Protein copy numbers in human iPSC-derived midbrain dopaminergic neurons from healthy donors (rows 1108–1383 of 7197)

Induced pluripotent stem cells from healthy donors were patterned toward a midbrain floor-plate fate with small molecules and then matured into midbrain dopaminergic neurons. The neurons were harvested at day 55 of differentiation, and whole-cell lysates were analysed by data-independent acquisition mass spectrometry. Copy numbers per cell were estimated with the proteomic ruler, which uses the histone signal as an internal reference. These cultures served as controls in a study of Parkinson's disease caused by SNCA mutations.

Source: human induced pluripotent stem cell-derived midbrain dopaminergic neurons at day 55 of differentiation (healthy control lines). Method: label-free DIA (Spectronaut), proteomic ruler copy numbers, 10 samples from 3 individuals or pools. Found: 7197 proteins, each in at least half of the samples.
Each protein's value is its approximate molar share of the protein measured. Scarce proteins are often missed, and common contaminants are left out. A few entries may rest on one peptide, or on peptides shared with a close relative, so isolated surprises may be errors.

| rank | gene | description | amount (ppm) |
| --- | --- | --- | --- |
| 1108 | EIF2S3 | Eukaryotic translation initiation factor 2 subunit 3 | 84 |
| 1109 | PSMF1 | Proteasome inhibitor PI31 subunit | 83 |
| 1110 | RPA3 | Replication protein A 14 kDa subunit | 83 |
| 1111 | TMEM11 | Transmembrane protein 11, mitochondrial | 83 |
| 1112 | ELAVL2 | ELAV-like protein 2 | 83 |
| 1113 | LRRC57 | Leucine-rich repeat-containing protein 57 | 83 |
| 1114 | ZNF428 | Zinc finger protein 428 | 83 |
| 1115 | EMC6 | ER membrane protein complex subunit 6 | 83 |
| 1116 | GFUS | GDP-L-fucose synthase | 83 |
| 1117 | EMD | Emerin | 83 |
| 1118 | LMNA | Prelamin-A/C | 83 |
| 1119 | NHP2 | H/ACA ribonucleoprotein complex subunit 2 | 83 |
| 1120 | GSR | Glutathione reductase, mitochondrial | 82 |
| 1121 | LSS | Lanosterol synthase | 82 |
| 1122 | ARCN1 | Coatomer subunit delta | 82 |
| 1123 | COPS6 | COP9 signalosome complex subunit 6 | 82 |
| 1124 | CFAP20 | Cilia- and flagella-associated protein 20 | 82 |
| 1125 | TOP1 | DNA topoisomerase 1 | 82 |
| 1126 | ROMO1 | Reactive oxygen species modulator 1 | 82 |
| 1127 | C11orf98 | Uncharacterized protein C11orf98 | 82 |
| 1128 | UBE2Z | Ubiquitin-conjugating enzyme E2 Z | 82 |
| 1129 | IFT27 | Intraflagellar transport protein 27 homolog | 82 |
| 1130 | ZC2HC1A | Zinc finger C2HC domain-containing protein 1A | 82 |
| 1131 | STOML2 | Stomatin-like protein 2, mitochondrial | 82 |
| 1132 | GGCT | Gamma-glutamylcyclotransferase | 81 |
| 1133 | AIMP2 | Aminoacyl tRNA synthase complex-interacting multifunctional protein 2 | 81 |
| 1134 | EIF3J | Eukaryotic translation initiation factor 3 subunit J | 81 |
| 1135 | RPA2 | Replication protein A 32 kDa subunit | 81 |
| 1136 | SH3GLB1 | Endophilin-B1 | 81 |
| 1137 | PARP1 | Poly [ADP-ribose] polymerase 1 | 81 |
| 1138 | STK24 | Serine/threonine-protein kinase 24 | 81 |
| 1139 | HSD17B4 | Peroxisomal multifunctional enzyme type 2 | 81 |
| 1140 | RAB3A | Ras-related protein Rab-3A | 81 |
| 1141 | CISD1 | CDGSH iron-sulfur domain-containing protein 1 | 81 |
| 1142 | PABPC4 | Polyadenylate-binding protein 4 | 81 |
| 1143 | MTX2 | Metaxin-2 | 80 |
| 1144 | DNM2 | Dynamin-2 | 80 |
| 1145 | LYPLAL1 | Lysophospholipase-like protein 1 | 80 |
| 1146 | GNAQ | Guanine nucleotide-binding protein G(q) subunit alpha | 80 |
| 1147 | OCIAD2 | OCIA domain-containing protein 2 | 80 |
| 1148 | TOMM22 | Mitochondrial import receptor subunit TOM22 homolog | 80 |
| 1149 | SYP | Synaptophysin | 80 |
| 1150 | SDHA | Succinate dehydrogenase [ubiquinone] flavoprotein subunit, mitochondrial | 80 |
| 1151 | NES | Nestin | 80 |
| 1152 | TMEM109 | Voltage-gated monoatomic cation channel TMEM109 | 80 |
| 1153 | NSF | Vesicle-fusing ATPase | 80 |
| 1154 | YARS1 | Tyrosine--tRNA ligase, cytoplasmic | 80 |
| 1155 | AKR7A2 | Aflatoxin B1 aldehyde reductase member 2 | 80 |
| 1156 | NDUFB8 | NADH dehydrogenase [ubiquinone] 1 beta subcomplex subunit 8, mitochondrial | 80 |
| 1157 | EBP | 3-beta-hydroxysteroid-Delta(8),Delta(7)-isomerase | 80 |
| 1158 | HPRT1 | Hypoxanthine-guanine phosphoribosyltransferase | 79 |
| 1159 | BUD31 | Protein BUD31 homolog | 79 |
| 1160 | PYGB | Glycogen phosphorylase, brain form | 79 |
| 1161 | GPS1 | COP9 signalosome complex subunit 1 | 79 |
| 1162 | GGH | Gamma-glutamyl hydrolase | 79 |
| 1163 | NAMPT | Nicotinamide phosphoribosyltransferase | 79 |
| 1164 | TTC1 | Tetratricopeptide repeat protein 1 | 79 |
| 1165 | DRG2 | Developmentally-regulated GTP-binding protein 2 | 79 |
| 1166 | PPME1 | Protein phosphatase methylesterase 1 | 78 |
| 1167 | KIF5B | Kinesin-1 heavy chain | 78 |
| 1168 | DDX3Y | ATP-dependent RNA helicase DDX3Y | 78 |
| 1169 | MTAP | S-methyl-5'-thioadenosine phosphorylase | 78 |
| 1170 | HTRA1 | Serine protease HTRA1 | 78 |
| 1171 | LTA4H | Leukotriene A-4 hydrolase | 78 |
| 1172 | UBXN1 | UBX domain-containing protein 1 | 78 |
| 1173 | PSMD2 | 26S proteasome non-ATPase regulatory subunit 2 | 78 |
| 1174 | STX12 | Syntaxin-12 | 78 |
| 1175 | HEBP2 | Heme-binding protein 2 | 78 |
| 1176 | MOGS | Mannosyl-oligosaccharide glucosidase | 78 |
| 1177 | EIF1AX | Eukaryotic translation initiation factor 1A, X-chromosomal | 77 |
| 1178 | AP2B1 | AP-2 complex subunit beta | 77 |
| 1179 | NECAP1 | Adaptin ear-binding coat-associated protein 1 | 77 |
| 1180 | MGST1 | Microsomal glutathione S-transferase 1 | 77 |
| 1181 | DBNL | Drebrin-like protein | 77 |
| 1182 | PFKM | ATP-dependent 6-phosphofructokinase, muscle type | 77 |
| 1183 | SNRPB2 | U2 small nuclear ribonucleoprotein B'' | 77 |
| 1184 | BPGM | Bisphosphoglycerate mutase | 77 |
| 1185 | FAM136A | Protein FAM136A | 77 |
| 1186 | HPCAL1 | Hippocalcin-like protein 1 | 77 |
| 1187 | MYL6B | Myosin light chain 6B | 76 |
| 1188 | PSPH | Phosphoserine phosphatase | 76 |
| 1189 | MRPL41 | Large ribosomal subunit protein mL41 | 76 |
| 1190 | CCDC124 | Coiled-coil domain-containing protein 124 | 76 |
| 1191 | SELENBP1 | Methanethiol oxidase | 76 |
| 1192 | CAMK2B | Calcium/calmodulin-dependent protein kinase type II subunit beta | 76 |
| 1193 | SPCS2 | Signal peptidase complex subunit 2 | 76 |
| 1194 | RABL2B | Rab-like protein 2B | 76 |
| 1195 | BAX | Apoptosis regulator BAX | 76 |
| 1196 | PPA2 | Inorganic pyrophosphatase 2, mitochondrial | 76 |
| 1197 | FAF2 | FAS-associated factor 2 | 75 |
| 1198 | NTPCR | Cancer-related nucleoside-triphosphatase | 75 |
| 1199 | PRKACB | cAMP-dependent protein kinase catalytic subunit beta | 75 |
| 1200 | NDUFV3 | NADH dehydrogenase [ubiquinone] flavoprotein 3, mitochondrial | 75 |
| 1201 | AP3S1 | AP-3 complex subunit sigma-1 | 75 |
| 1202 | RAP2C | Ras-related protein Rap-2c | 75 |
| 1203 | CNPY3 | Protein canopy homolog 3 | 75 |
| 1204 | HSD17B12 | Very-long-chain 3-oxoacyl-CoA reductase | 75 |
| 1205 | MYH10 | Myosin-10 | 75 |
| 1206 | EIF3H | Eukaryotic translation initiation factor 3 subunit H | 75 |
| 1207 | CDK5 | Cyclin-dependent kinase 5 | 74 |
| 1208 | ARGLU1 | Arginine and glutamate-rich protein 1 | 74 |
| 1209 | CADM4 | Cell adhesion molecule 4 | 74 |
| 1210 | SND1 | Staphylococcal nuclease domain-containing protein 1 | 74 |
| 1211 | RAB8B | Ras-related protein Rab-8B | 74 |
| 1212 | NAPG | Gamma-soluble NSF attachment protein | 74 |
| 1213 | PDZD11 | PDZ domain-containing protein 11 | 74 |
| 1214 | GSS | Glutathione synthetase | 74 |
| 1215 | TMOD2 | Tropomodulin-2 | 74 |
| 1216 | PTP4A2 | Protein tyrosine phosphatase type IVA 2 | 73 |
| 1217 | PGP | Glycerol-3-phosphate phosphatase | 73 |
| 1218 | FAM98B | Protein FAM98B | 73 |
| 1219 | ANXA7 | Annexin A7 | 73 |
| 1220 | TXNDC5 | Thioredoxin domain-containing protein 5 | 73 |
| 1221 | ENY2 | Transcription and mRNA export factor ENY2 | 73 |
| 1222 | TPP1 | Tripeptidyl-peptidase 1 | 73 |
| 1223 | MTCL2 | Microtubule cross-linking factor 2 | 73 |
| 1224 | CYB5R1 | NADH-cytochrome b5 reductase 1 | 73 |
| 1225 | SDHB | Succinate dehydrogenase [ubiquinone] iron-sulfur subunit, mitochondrial | 73 |
| 1226 | DYNC1I2 | Cytoplasmic dynein 1 intermediate chain 2 | 73 |
| 1227 | GALK1 | Galactokinase | 73 |
| 1228 | TMEM230 | Transmembrane protein 230 | 72 |
| 1229 | CPSF6 | Cleavage and polyadenylation specificity factor subunit 6 | 72 |
| 1230 | ASAH1 | Acid ceramidase | 72 |
| 1231 | NDUFV1 | NADH dehydrogenase [ubiquinone] flavoprotein 1, mitochondrial | 72 |
| 1232 | NDUFA9 | NADH dehydrogenase [ubiquinone] 1 alpha subcomplex subunit 9, mitochondrial | 72 |
| 1233 | PPP3CA | Protein phosphatase 3 catalytic subunit alpha | 71 |
| 1234 | UQCRH | Cytochrome b-c1 complex subunit 6, mitochondrial | 71 |
| 1235 | RBM39 | RNA-binding protein 39 | 71 |
| 1236 | DTYMK | Thymidylate kinase | 71 |
| 1237 | CETN2 | Centrin-2 | 71 |
| 1238 | SYNJ2BP | Synaptojanin-2-binding protein | 71 |
| 1239 | P4HA1 | Prolyl 4-hydroxylase subunit alpha-1 | 71 |
| 1240 | PAK1 | Serine/threonine-protein kinase PAK 1 | 71 |
| 1241 | CTNNB1 | Catenin beta-1 | 71 |
| 1242 | MRPL17 | Large ribosomal subunit protein bL17m | 70 |
| 1243 | MRPS16 | Small ribosomal subunit protein bS16m | 70 |
| 1244 | RAB1B | Ras-related protein Rab-1B | 70 |
| 1245 | ATAD3A | ATPase family AAA domain-containing protein 3A | 70 |
| 1246 | DDX19A | ATP-dependent RNA helicase DDX19A | 70 |
| 1247 | ATXN7L3B | Ataxin-7-like protein 3B | 70 |
| 1248 | VPS26A | Vacuolar protein sorting-associated protein 26A | 70 |
| 1249 | GART | Trifunctional purine biosynthetic protein adenosine-3 | 70 |
| 1250 | PPIF | Peptidyl-prolyl cis-trans isomerase F, mitochondrial | 70 |
| 1251 | ZNF512 | Zinc finger protein 512 | 70 |
| 1252 | COPS5 | COP9 signalosome complex subunit 5 | 70 |
| 1253 | EIF2S2 | Eukaryotic translation initiation factor 2 subunit 2 | 70 |
| 1254 | NOP16 | Nucleolar protein 16 | 70 |
| 1255 | GDPD1 | Lysophospholipase D GDPD1 | 69 |
| 1256 | LGALSL | Galectin-related protein | 69 |
| 1257 | ADK | Adenosine kinase | 69 |
| 1258 | FUNDC2 | FUN14 domain-containing protein 2 | 69 |
| 1259 | RER1 | Protein RER1 | 69 |
| 1260 | REM2 | GTP-binding protein REM 2 | 69 |
| 1261 | DIABLO | Diablo IAP-binding mitochondrial protein | 69 |
| 1262 | ADPGK | ADP-dependent glucokinase | 69 |
| 1263 | DNAJA1 | DnaJ homolog subfamily A member 1 | 69 |
| 1264 | TECR | Very-long-chain enoyl-CoA reductase | 69 |
| 1265 | H2AC4/H2AC25 | Histone H2A type 1-B/E | 69 |
| 1266 | CIAPIN1 | Anamorsin | 69 |
| 1267 | ATP6V1F | V-type proton ATPase subunit F | 69 |
| 1268 | CRKL | Crk-like protein | 68 |
| 1269 | UNC119 | Protein unc-119 homolog A | 68 |
| 1270 | OARD1 | ADP-ribose glycohydrolase OARD1 | 68 |
| 1271 | PYCR1 | Pyrroline-5-carboxylate reductase 1, mitochondrial | 68 |
| 1272 | LNPK | Endoplasmic reticulum junction formation protein lunapark | 68 |
| 1273 | BCL7A | B-cell CLL/lymphoma 7 protein family member A | 68 |
| 1274 | EPB41L1 | Band 4.1-like protein 1 | 68 |
| 1275 | CTNNA2 | Catenin alpha-2 | 68 |
| 1276 | OPA3 | Optic atrophy 3 protein | 68 |
| 1277 | AAMDC | Mth938 domain-containing protein | 68 |
| 1278 | COPS2 | COP9 signalosome complex subunit 2 | 68 |
| 1279 | PUF60 | Poly(U)-binding-splicing factor PUF60 | 68 |
| 1280 | FEN1 | Flap endonuclease 1 | 68 |
| 1281 | PSMD7 | 26S proteasome non-ATPase regulatory subunit 7 | 68 |
| 1282 | MRPS21 | Small ribosomal subunit protein bS21m | 68 |
| 1283 | HDGFL2 | Hepatoma-derived growth factor-related protein 2 | 68 |
| 1284 | ACAA2 | 3-ketoacyl-CoA thiolase, mitochondrial | 67 |
| 1285 | ITPA | Inosine triphosphate pyrophosphatase | 67 |
| 1286 | RAX | Retinal homeobox protein Rx | 67 |
| 1287 | GPD1L | Glycerol-3-phosphate dehydrogenase 1-like protein | 67 |
| 1288 | PHYHIPL | Phytanoyl-CoA hydroxylase-interacting protein-like | 67 |
| 1289 | SAFB | Scaffold attachment factor B1 | 67 |
| 1290 | SHH | Sonic hedgehog protein | 67 |
| 1291 | NXN | Nucleoredoxin | 67 |
| 1292 | NOP56 | Nucleolar protein 56 | 67 |
| 1293 | NDUFS8 | NADH dehydrogenase [ubiquinone] iron-sulfur protein 8, mitochondrial | 67 |
| 1294 | RARS1 | Arginine--tRNA ligase, cytoplasmic | 67 |
| 1295 | SUMO2 | Small ubiquitin-related modifier 2 | 67 |
| 1296 | GDAP1L1 | Ganglioside-induced differentiation-associated protein 1-like 1 | 67 |
| 1297 | CTTN | Src substrate cortactin | 67 |
| 1298 | ADD1 | Alpha-adducin | 67 |
| 1299 | APOO | MICOS complex subunit MIC26 | 66 |
| 1300 | SF3B5 | Splicing factor 3B subunit 5 | 66 |
| 1301 | HIBCH | 3-hydroxyisobutyryl-CoA hydrolase, mitochondrial | 66 |
| 1302 | TOMM40 | Mitochondrial import receptor subunit TOM40 homolog | 66 |
| 1303 | TM7SF2 | Delta(14)-sterol reductase TM7SF2 | 66 |
| 1304 | ARHGAP1 | Rho GTPase-activating protein 1 | 66 |
| 1305 | RAB31 | Ras-related protein Rab-31 | 66 |
| 1306 | NCSTN | Nicastrin | 66 |
| 1307 | MDP1 | Magnesium-dependent phosphatase 1 | 65 |
| 1308 | SERBP1 | SERPINE1 mRNA-binding protein 1 | 65 |
| 1309 | DNAJC8 | DnaJ homolog subfamily C member 8 | 65 |
| 1310 | SLC25A12 | Electrogenic aspartate/glutamate antiporter SLC25A12, mitochondrial | 65 |
| 1311 | S100A6 | Protein S100-A6 | 65 |
| 1312 | CNBP | CCHC-type zinc finger nucleic acid binding protein | 65 |
| 1313 | TRMT112 | Multifunctional methyltransferase subunit TRM112-like protein | 65 |
| 1314 | ACTG1 | Actin, cytoplasmic 2 | 65 |
| 1315 | UBE2E2 | Ubiquitin-conjugating enzyme E2 E2 | 65 |
| 1316 | DCAKD | Dephospho-CoA kinase domain-containing protein | 65 |
| 1317 | AHCYL2 | Adenosylhomocysteinase 3 | 65 |
| 1318 | PCBD2 | Pterin-4-alpha-carbinolamine dehydratase 2 | 65 |
| 1319 | EIF3E | Eukaryotic translation initiation factor 3 subunit E | 65 |
| 1320 | RBM3 | RNA-binding protein 3 | 65 |
| 1321 | PITPNA | Phosphatidylinositol transfer protein alpha isoform | 65 |
| 1322 | RAB35 | Ras-related protein Rab-35 | 65 |
| 1323 | UGDH | UDP-glucose 6-dehydrogenase | 65 |
| 1324 | SERPINB6 | Serpin B6 | 65 |
| 1325 | RAB9A | Ras-related protein Rab-9A | 64 |
| 1326 | DHRS7 | Dehydrogenase/reductase SDR family member 7 | 64 |
| 1327 | MRPS28 | Small ribosomal subunit protein bS1m | 64 |
| 1328 | UQCRC2 | Cytochrome b-c1 complex subunit 2, mitochondrial | 64 |
| 1329 | STMN4 | Stathmin-4 | 64 |
| 1330 | PEA15 | Astrocytic phosphoprotein PEA-15 | 64 |
| 1331 | SBDS | Ribosome maturation protein SBDS | 64 |
| 1332 | AP1B1 | AP-1 complex subunit beta-1 | 63 |
| 1333 | MBOAT7 | Membrane-bound acylglycerophosphatidylinositol O-acyltransferase MBOAT7 | 63 |
| 1334 | GSTZ1 | Maleylacetoacetate isomerase | 63 |
| 1335 | PCP4 | Calmodulin regulator protein PCP4 | 63 |
| 1336 | HSD17B8 | (3R)-3-hydroxyacyl-CoA dehydrogenase | 63 |
| 1337 | PPP3R1 | Calcineurin subunit B type 1 | 63 |
| 1338 | STT3A | Dolichyl-diphosphooligosaccharide--protein glycosyltransferase subunit STT3A | 63 |
| 1339 | SUCLG1 | Succinate--CoA ligase [ADP/GDP-forming] subunit alpha, mitochondrial | 63 |
| 1340 | PSMD1 | 26S proteasome non-ATPase regulatory subunit 1 | 63 |
| 1341 | PLIN3 | Perilipin-3 | 63 |
| 1342 | FMR1 | Fragile X messenger ribonucleoprotein 1 | 63 |
| 1343 | RAC3 | Ras-related C3 botulinum toxin substrate 3 | 63 |
| 1344 | NDUFAF4 | NADH dehydrogenase [ubiquinone] 1 alpha subcomplex assembly factor 4 | 63 |
| 1345 | RALB | Ras-related protein Ral-B | 63 |
| 1346 | HSPH1 | Heat shock protein 105 kDa | 63 |
| 1347 | ATP6V0D1 | V-type proton ATPase subunit d 1 | 63 |
| 1348 | HSP90AB2P | Putative heat shock protein HSP 90-beta 2 | 63 |
| 1349 | CORO1B | Coronin-1B | 63 |
| 1350 | UCHL5 | Ubiquitin carboxyl-terminal hydrolase isozyme L5 | 62 |
| 1351 | NDUFA10 | NADH dehydrogenase [ubiquinone] 1 alpha subcomplex subunit 10, mitochondrial | 62 |
| 1352 | RPE | Ribulose-phosphate 3-epimerase | 62 |
| 1353 | ATP2A2 | Sarcoplasmic/endoplasmic reticulum calcium ATPase 2 | 62 |
| 1354 | COPB2 | Coatomer subunit beta' | 62 |
| 1355 | APEH | Acylamino-acid-releasing enzyme | 62 |
| 1356 | PTPN11 | Tyrosine-protein phosphatase non-receptor type 11 | 62 |
| 1357 | FTL | Ferritin light chain | 62 |
| 1358 | UBE2R2 | Ubiquitin-conjugating enzyme E2 R2 | 62 |
| 1359 | UROD | Uroporphyrinogen decarboxylase | 62 |
| 1360 | GSPT1 | Eukaryotic peptide chain release factor GTP-binding subunit ERF3A | 62 |
| 1361 | PDXK | Pyridoxal kinase | 62 |
| 1362 | CFC1 | Cryptic protein | 62 |
| 1363 | COMMD6 | COMM domain-containing protein 6 | 61 |
| 1364 | TCEAL6 | Transcription elongation factor A protein-like 6 | 61 |
| 1365 | SRPRB | Signal recognition particle receptor subunit beta | 61 |
| 1366 | BLVRB | Flavin reductase (NADPH) | 61 |
| 1367 | MTPN | Myotrophin | 61 |
| 1368 | CAMK2D | Calcium/calmodulin-dependent protein kinase type II subunit delta | 61 |
| 1369 | FN3K | Fructosamine-3-kinase | 61 |
| 1370 | RAB3B | Ras-related protein Rab-3B | 61 |
| 1371 | CMAS | N-acylneuraminate cytidylyltransferase | 61 |
| 1372 | PSMD5 | 26S proteasome non-ATPase regulatory subunit 5 | 61 |
| 1373 | MPDU1 | Mannose-P-dolichol utilization defect 1 protein | 61 |
| 1374 | CTPS1 | CTP synthase 1 | 61 |
| 1375 | ACTR1A | Alpha-centractin | 61 |
| 1376 | FARSA | Phenylalanine--tRNA ligase alpha subunit | 60 |
| 1377 | POR | NADPH--cytochrome P450 reductase | 60 |
| 1378 | IVD | Isovaleryl-CoA dehydrogenase, mitochondrial | 60 |
| 1379 | UBLCP1 | Ubiquitin-like domain-containing CTD phosphatase 1 | 60 |
| 1380 | PURB | Transcriptional regulator protein Pur-beta | 60 |
| 1381 | MYEF2 | Myelin expression factor 2 | 60 |
| 1382 | SNAPIN | SNARE-associated protein Snapin | 60 |
| 1383 | TST | Thiosulfate sulfurtransferase | 60 |